## ETFA Electron transfer flavoprotein subunit alpha, mitochondrial, Homo sapiens [P13804] (entries 1 to 248 of 1243)

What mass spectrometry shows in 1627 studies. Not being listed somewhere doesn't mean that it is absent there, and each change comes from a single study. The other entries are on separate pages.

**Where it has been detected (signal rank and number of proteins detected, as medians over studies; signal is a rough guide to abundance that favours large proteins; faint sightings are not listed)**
- right ventricle myocardium; rank 35 of 2600 (1 study)
- jejunal enterocytes; rank 71 of 6200 (1 study)
- hepatocyte spheroids; rank 56 of 3200 (3 studies, 43 to 120)
- left ventricle; rank 80 of 5000 (5 studies, 63 to 130)
- hepatocytes; rank 71 of 3500 (7 studies, 26 to 120)
- TT cells; rank 110 of 8100 (1 study)
- KM12C cells; rank 100 of 6800 (1 study)
- LNCaP cells; rank 86 of 5000 (8 studies, middle half 65 to 120)
- left atrium; rank 90 of 5300 (1 study)
- heart left ventricle; rank 71 of 3100 (5 studies, 45 to 86)
- A549-ACE2 cells (Homo sapiens with Severe acute respiratory syndrome-related coronavirus); rank 110 of 5700 (1 study)
- ML-2 cells; rank 120 of 5800 (1 study)
- left ventricle myocardium; rank 80 of 2700 (3 studies, 32 to 230)
- Hep3B2.1-7 cells; rank 130 of 6600 (1 study)
- motor cortex; rank 89 of 3000 (1 study)
- interventricular septum; rank 120 of 5400 (1 study)
- KM12SM cells; rank 140 of 6700 (1 study)
- Calu-3 cells; rank 150 of 7400 (2 studies, 96 to 210)
- right atrium; rank 130 of 5200 (2 studies, 68 to 200)
- LS1034 cells; rank 170 of 7900 (1 study)
- liver; rank 130 of 4700 (21 studies, middle half 99 to 240)
- adrenal gland; rank 150 of 6300 (3 studies, 98 to 660)
- KCNR cells; rank 190 of 8700 (1 study)
- HepAD38 cells; rank 130 of 4400 (1 study)
- soleus muscle; rank 140 of 4700 (2 studies, 100 to 170)
- NCI-H660 cells; rank 200 of 9500 (1 study)
- MAST109 cells; rank 190 of 8700 (1 study)
- primary hepatocytes; rank 150 of 4900 (3 studies, 110 to 160)
- 2-cell embryo; rank 160 of 6100 (1 study)
- jejunal mucosa; rank 170 of 6400 (1 study)
- liver spheroids; rank 130 of 3700 (2 studies, 78 to 180)
- heart; rank 100 of 2400 (6 studies, 53 to 130)
- pheochromocytoma cells; rank 130 of 3600 (1 study)
- kidney cortex; rank 150 of 4600 (2 studies, 55 to 240)
- cardiac organoids; rank 160 of 5200 (2 studies, 150 to 170)
- hepatocyte-like cells; rank 130 of 3300 (1 study)
- Panc 10.05 cells; rank 170 of 5500 (1 study)
- germinal vesicle oocytes; rank 180 of 6000 (1 study)
- gastric cancer cell lines; rank 200 of 7500 (1 study)
- RS4;11 cells; rank 180 of 5800 (1 study)
- HepaRG cells; rank 110 of 2200 (3 studies, 83 to 120)
- kidney tubulointerstitium; rank 200 of 6800 (1 study)
- SET-2 cells; rank 180 of 5900 (1 study)
- Mast97 cells; rank 230 of 8700 (1 study)
- Calu-3 cells (Homo sapiens with Severe acute respiratory syndrome coronavirus 2); rank 220 of 7400 (4 studies, 150 to 390)
- AMO-1 cells; rank 160 of 3900 (2 studies, 140 to 180)
- KG-1 cells; rank 200 of 6000 (1 study)
- adrenal medulla; rank 130 of 2400 (1 study)
- SIG-M5 cells; rank 200 of 5800 (1 study)
- AML blasts; rank 200 of 5800 (2 studies, 92 to 300)
- N/TERT-1 keratinocytes; rank 220 of 6900 (1 study)
- intestinal organoid monolayers (Homo sapiens with microbial community); rank 210 of 6300 (1 study)
- colon goblet cells; rank 220 of 6800 (1 study)
- kidney; rank 140 of 2700 (10 studies, middle half 110 to 240)
- RPMI-8226 cells; rank 190 of 4900 (3 studies, 180 to 240)
- cardiac microtissue; rank 160 of 3300 (1 study)
- MEG-01 cells; rank 230 of 7300 (2 studies, 62 to 400)
- proximal tubular epithelial cells; rank 220 of 6400 (1 study)
- blastocyst; rank 210 of 5800 (1 study)
- brown adipocytes; rank 150 of 3100 (1 study)
- VCaP cells; rank 220 of 6300 (2 studies, 180 to 260)
- Huh-7 Lunet cells; rank 140 of 2700 (1 study)
- peripheral blood leukemia cells; rank 210 of 5600 (3 studies, 170 to 260)
- SNU-423 cells; rank 230 of 6600 (1 study)
- CD34+ hematopoietic stem/progenitor cells; rank 240 of 7000 (1 study)
- peripheral blood AML blasts; rank 220 of 5500 (1 study)
- prostate cancer organoids; rank 250 of 7100 (1 study)
- A549-ACE2 cells; rank 230 of 5700 (3 studies, 97 to 250)
- HMy2.C1R cells; rank 270 of 7700 (1 study)
- SD-1 cells; rank 230 of 5700 (1 study)
- VL-17A cells; rank 240 of 6100 (1 study)
- valve interstitial cells; rank 260 of 7600 (1 study)
- hepatic progenitor cells; rank 180 of 3400 (1 study)
- intestinal epithelial cell monolayers; rank 230 of 5500 (1 study)
- HEL92.1.7 cells; rank 240 of 5800 (1 study)
- HCC1937 cells; rank 200 of 4100 (1 study)
- nasal epithelium ALI culture; rank 210 of 4300 (1 study)
- mobilized peripheral blood CD34+ cells; rank 290 of 8300 (1 study)
- prostate cancer cells; rank 210 of 4500 (4 studies, 45 to 1300)
- Huh7 cells (Homo sapiens with MERS coronavirus); rank 270 of 6900 (1 study)
- PL-21 cells; rank 250 of 5700 (1 study)
- nasal epithelium ALI culture (Homo sapiens with Severe acute respiratory syndrome coronavirus 2); rank 220 of 4300 (1 study)
- Mono-Mac-6 cells; rank 250 of 6000 (1 study)
- MKN cells; rank 160 of 2200 (1 study)
- skin tumor; rank 270 of 6500 (1 study)
- induced hepatocytes; rank 260 of 5900 (1 study)
- MM6 cells; rank 260 of 5900 (1 study)
- HepG2 cells; rank 260 of 5800 (21 studies, middle half 170 to 390)
- HMC3 cells; rank 300 of 8100 (2 studies, 270 to 340)
- A549-ACE2 cells (Homo sapiens with Severe acute respiratory syndrome coronavirus 2); rank 260 of 5700 (3 studies, 120 to 260)
- PLB-985 cells; rank 260 of 5900 (1 study)
- A549 cells (Homo sapiens with Influenza A virus); rank 290 of 7100 (4 studies, 230 to 320)
- leukemic stem/progenitor cells; rank 300 of 7800 (1 study)
- HCC827 cells; rank 230 of 4500 (2 studies, 220 to 240)
- Kasumi-1 cells; rank 230 of 4500 (3 studies, 200 to 400)
- HEK293T cells (Homo sapiens with Severe acute respiratory syndrome coronavirus 2); rank 260 of 5200 (1 study)
- differentiated neural progenitor cells; rank 270 of 5900 (1 study)
- right atrial appendage; rank 220 of 3900 (1 study)
- enteroids; rank 280 of 6300 (1 study)
- prostate tumor xenograft; rank 140 of 1500 (1 study)
- Huh7 cells; rank 300 of 6900 (13 studies, middle half 260 to 370)
- LM3 cells; rank 260 of 5300 (1 study)
- SiHa cells (Homo sapiens with Human papillomavirus type 16); rank 230 of 3900 (1 study)
- OE19 cells; rank 210 of 3200 (1 study)
- HAP1 cells; rank 300 of 7000 (12 studies, middle half 260 to 460)
- A549 cells; rank 290 of 6100 (32 studies, middle half 220 to 390)
- A549 cells (Homo sapiens with Influenza B virus); rank 270 of 5300 (1 study)
- Merkel cell carcinoma xenograft tumor (Homo sapiens with Mus musculus); rank 380 of 11000 (1 study)
- SK-MEL-28 cells; rank 310 of 7000 (2 studies, 250 to 370)
- BT-20 cells; rank 290 of 6000 (2 studies, 240 to 340)
- bone marrow reticulocytes; rank 160 of 1700 (1 study)
- Huh1 cells; rank 290 of 5900 (2 studies, 250 to 330)
- AML cells; rank 290 of 5800 (4 studies, 220 to 440)
- BE(2)-C cells; rank 280 of 5400 (2 studies, 190 to 370)
- metastatic pancreatic ductal adenocarcinoma tumor; rank 320 of 7000 (1 study)
- HT-29 cells; rank 320 of 7100 (6 studies, 180 to 740)
- A549 cells (Homo sapiens with Human adenovirus C serotype 5); rank 290 of 5600 (1 study)
- Flp-In 293 cells; rank 340 of 7700 (1 study)
- C3A cells; rank 230 of 3400 (1 study)
- BJ fibroblasts; rank 190 of 2500 (1 study)
- synovial fibroblasts; rank 300 of 6000 (1 study)
- BT12 cells; rank 190 of 2400 (1 study)
- chronic lymphocytic leukemia cells; rank 240 of 3800 (3 studies, 200 to 350)
- placental villi (Homo sapiens with Zika virus); rank 220 of 3200 (1 study)
- acute myeloid leukemia cells; rank 260 of 4300 (1 study)
- adipocytes; rank 240 of 3700 (2 studies, 210 to 270)
- KYSE-270 cells; rank 360 of 8300 (1 study)
- Huh7 cells (Homo sapiens with SARS coronavirus); rank 320 of 6500 (1 study)
- colon mucosa; rank 240 of 3700 (4 studies, 230 to 260)
- liver metastasis; rank 330 of 7000 (1 study)
- KG-1a cells; rank 310 of 6000 (1 study)
- liver endothelial cells; rank 370 of 8400 (1 study)
- H4 cells; rank 290 of 5100 (1 study)
- iPSC-derived astrocytes; rank 330 of 6800 (4 studies, 180 to 560)
- Huh7 cells (Homo sapiens with Severe acute respiratory syndrome coronavirus 2); rank 310 of 5900 (2 studies, 180 to 440)
- UT-7 cells; rank 310 of 5900 (1 study)
- placental villi; rank 230 of 3200 (1 study)
- KMS-34 cells; rank 280 of 4700 (1 study)
- SW620 cells; rank 290 of 5000 (6 studies, 180 to 460)
- SaOS-2 cells; rank 340 of 7000 (1 study)
- OCI-AML5 cells; rank 320 of 5900 (1 study)
- HEK293 Flp-In cells; rank 380 of 8400 (1 study)
- blood outgrowth endothelial cells; rank 380 of 8300 (1 study)
- lymphoma cell lines; rank 390 of 9100 (1 study)
- 22Rv1 cells; rank 290 of 5100 (9 studies, middle half 260 to 440)
- cancer cell lines; rank 350 of 6900 (2 studies, 330 to 360)
- Caco-2 cells (Homo sapiens with Severe acute respiratory syndrome coronavirus 2); rank 300 of 5100 (4 studies, 210 to 430)
- jejunal enteroids; rank 340 of 6700 (1 study)
- PeTa cells; rank 250 of 3700 (1 study)
- NCI-H2030 cells; rank 310 of 5600 (2 studies, 290 to 340)
- SF188 cells; rank 220 of 2800 (1 study)
- transplanted colon organoids; rank 290 of 4700 (1 study)
- thoracic aorta; rank 350 of 6800 (1 study)
- adipose tissue mast cells; rank 230 of 3000 (1 study)
- SKM-1 cells; rank 330 of 6000 (1 study)
- left atrial appendage; rank 200 of 2200 (1 study)
- PSN1 cells; rank 410 of 8900 (1 study)
- iPSC-derived myoblasts; rank 330 of 5700 (1 study)
- iPSC-derived endothelial cells; rank 360 of 6700 (1 study)
- low-grade serous ovarian carcinoma cell lines; rank 320 of 5500 (1 study)
- endothelial colony forming cells; rank 400 of 8300 (1 study)
- choroid plexus organoids; rank 350 of 6300 (1 study)
- cardiac endothelial cells; rank 400 of 8400 (1 study)
- SW1463 cells; rank 410 of 8600 (1 study)
- iPSC-derived cardiomyocytes; rank 300 of 4600 (8 studies, middle half 160 to 670)
- EOL-1 cells; rank 340 of 5900 (1 study)
- MKL-1 cells (Homo sapiens with Merkel cell polyomavirus); rank 280 of 3900 (1 study)
- bone marrow leukemic blasts; rank 210 of 2200 (1 study)
- NUGC cells; rank 210 of 2200 (1 study)
- PEO1 cells; rank 360 of 6300 (1 study)
- microglia; rank 380 of 7200 (1 study)
- OCI-AML2 cells; rank 330 of 5200 (2 studies, 290 to 370)
- OV231 cells; rank 390 of 7200 (1 study)
- organotypic epidermis; rank 370 of 6700 (1 study)
- THP-1 cells (Homo sapiens with Semliki Forest virus); rank 320 of 4900 (1 study)
- BT-474 cells; rank 350 of 5800 (4 studies, 230 to 550)
- LGG275 astrocytoma cells; rank 340 of 5300 (1 study)
- stem cell-derived cardiomyocyte aggregates; rank 290 of 4000 (1 study)
- MDA-MB-415 cells; rank 290 of 4000 (1 study)
- CD8+ T cell clones; rank 250 of 2800 (1 study)
- A549 cells (Homo sapiens with Simian adenovirus Y25 with Severe acute respiratory syndrome coronavirus 2); rank 380 of 6400 (1 study)
- colorectal cancer organoids; rank 320 of 4600 (4 studies, 130 to 540)
- cervical squamous cell carcinoma cells; rank 380 of 6300 (1 study)
- colon; rank 310 of 4300 (9 studies, middle half 290 to 420)
- peripheral blood leukocytes; rank 300 of 4100 (1 study)
- OCI-AML3 cells; rank 310 of 4300 (3 studies, 140 to 440)
- A375 cells; rank 360 of 5600 (16 studies, middle half 260 to 690)
- cancer-associated fibroblasts; rank 390 of 6700 (2 studies, 210 to 570)
- HEK293A cells; rank 320 of 4400 (1 study)
- OVCAR-3 cells; rank 410 of 7300 (3 studies, 320 to 830)
- monocytes (Homo sapiens with Zika virus); rank 260 of 2800 (1 study)
- LS180 cells; rank 500 of 11000 (1 study)
- pancreatic cancer cell lines; rank 290 of 3500 (1 study)
- lung endothelial cells; rank 450 of 8500 (1 study)
- SU.86.86 cells; rank 430 of 7900 (1 study)
- HFF-1 cells (Homo sapiens with Human betaherpesvirus 5); rank 340 of 5100 (1 study)
- cultured breast cell line; rank 400 of 6900 (1 study)
- iPSC-derived microglia; rank 340 of 4800 (4 studies, 250 to 680)
- cultured adipocytes; rank 380 of 6000 (1 study)
- ME-1 cells; rank 370 of 5800 (1 study)
- lung microvascular endothelial cells; rank 330 of 4600 (1 study)
- T47D cells; rank 320 of 4300 (8 studies, middle half 200 to 530)
- MKN45 cells; rank 240 of 2400 (1 study)
- HSMM-C3 cells; rank 320 of 4100 (1 study)
- epidermal keratinocytes; rank 270 of 2900 (3 studies, 200 to 610)
- K562 cells; rank 380 of 5900 (24 studies, middle half 240 to 540)
- iPSC-derived cardiac cells; rank 410 of 6800 (1 study)
- memory T cells; rank 370 of 5500 (1 study)
- pancreatic duct-like organoids; rank 360 of 5200 (2 studies, 330 to 390)
- skeletal muscle fibers; rank 240 of 2300 (6 studies, 110 to 1100)
- HBLAK cells; rank 250 of 2400 (1 study)
- skin mast cells; rank 280 of 2900 (1 study)
- kidney endothelial cells; rank 470 of 8500 (1 study)
- HCA2 fibroblasts; rank 230 of 2000 (1 study)
- induced neurons; rank 390 of 5900 (5 studies, 210 to 1400)
- RH36 cells; rank 340 of 4300 (1 study)
- AsPC-1 cells; rank 330 of 4000 (3 studies, 290 to 420)
- colorectal tumor; rank 330 of 4000 (5 studies, 270 to 860)
- naive T cells; rank 380 of 5400 (1 study)
- H1792 cells; rank 280 of 2900 (1 study)
- pancreatic neuroendocrine neoplasm; rank 440 of 7000 (1 study)
- LPS141 cells; rank 430 of 6600 (1 study)
- LS174T cells; rank 360 of 4700 (2 studies, 240 to 480)
- CD4+ T cells; rank 380 of 5200 (4 studies, 310 to 920)
- A375R cells; rank 400 of 5600 (1 study)
- 293T cells (Homo sapiens with Severe acute respiratory syndrome coronavirus 2); rank 460 of 7600 (1 study)
- RT-112 cells; rank 270 of 2600 (1 study)
- granulosa cells; rank 330 of 4000 (4 studies, 180 to 870)
- MV4-11 cells; rank 420 of 6300 (6 studies, 220 to 590)
- tubulointerstitium; rank 190 of 1300 (1 study)
- RC-K8 cells; rank 470 of 7800 (1 study)
- Huh7 xenograft tumor (Homo sapiens with Mus musculus); rank 350 of 4400 (1 study)
- visceral adipose tissue; rank 250 of 2300 (3 studies, 240 to 290)
- COR-L24 cells; rank 490 of 8500 (1 study)
- myocardium; rank 280 of 2800 (1 study)
- OECM-1 cells; rank 440 of 6700 (1 study)
- epidermis of skin equivalent; rank 320 of 3700 (1 study)
- pancreas; rank 320 of 3600 (6 studies, 230 to 800)
- MCF10A cells; rank 360 of 4500 (10 studies, middle half 340 to 450)
- Caco-2 cells; rank 360 of 4500 (7 studies, 62 to 390)
- type 1 skeletal muscle fibers; rank 230 of 1900 (1 study)
- CD34+ bone marrow cells; rank 350 of 4100 (1 study)
- D283 Med cells; rank 530 of 9600 (1 study)
- iPSC-derived retinal pigment epithelium; rank 470 of 7600 (1 study)
- ileum; rank 320 of 3500 (1 study)
- myospheres; rank 270 of 2500 (1 study)
- cerebellar cortex; rank 210 of 1500 (1 study)
- limbal epithelial stem cells; rank 350 of 4100 (1 study)